Title: NARS (Asparagine--tRNA ligase, cytoplasmic), Bos taurus

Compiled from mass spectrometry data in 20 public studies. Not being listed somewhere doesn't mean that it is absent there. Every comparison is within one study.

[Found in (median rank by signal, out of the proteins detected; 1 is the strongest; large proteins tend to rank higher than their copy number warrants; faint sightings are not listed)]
granulosa cells	no. 320 of 4100 (1 study)
rumen epithelium	no. 430 of 3000 (1 study)
MDBK cells (Bos taurus with Caprine alphaherpesvirus 1)	no. 540 of 3100 (1 study)
submandibular gland	no. 540 of 3100 (1 study)
MDBK cells	no. 590 of 3100 (1 study)
blastocyst	no. 520 of 2200 (2 studies, 500 to 540)
kidney	no. 980 of 5200 (1 study)
endometrial epithelial cells	no. 560 of 1700 (1 study)
myoblasts	no. 1000 of 4800 (1 study)
anterior pituitary	no. 1000 of 3800 (1 study)
skeletal muscle	no. 550 of 940 (1 study)
arcuate nucleus	no. 1200 of 4300 (1 study)
testis	no. 1500 of 4400 (1 study)
corpus luteum	no. 980 of 1700 (1 study)
cumulus cells	no. 1200 of 2100 (1 study)
milk somatic cells	no. 1000 of 1500 (1 study)
8-12 cell embryo	no. 1100 of 1600 (1 study)

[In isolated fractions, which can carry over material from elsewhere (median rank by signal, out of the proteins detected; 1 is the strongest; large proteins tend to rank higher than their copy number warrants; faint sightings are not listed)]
rod outer segments, membranes	no. 530 of 2900 (1 study)

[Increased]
blastocyst vs 8-12 cell stage [pools of 4 in vivo-developed embryos from Holstein donor cows]: 6.2-fold (n=4)
heat inactivation after EV depletion vs no heat inactivation [small extracellular vesicles isolated by ultracentrifugation from foetal bovine serum]: 1.7-fold (n=3)
heat inactivation after EV depletion vs heat inactivation before EV depletion [small extracellular vesicles isolated by ultracentrifugation from foetal bovine serum]: 1.7-fold (n=3)

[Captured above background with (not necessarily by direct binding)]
anti-alpha4s pull-down vs OX8 control antibody pull-down [immunoprecipitates from bovine testis]: 4.1-fold (n=4)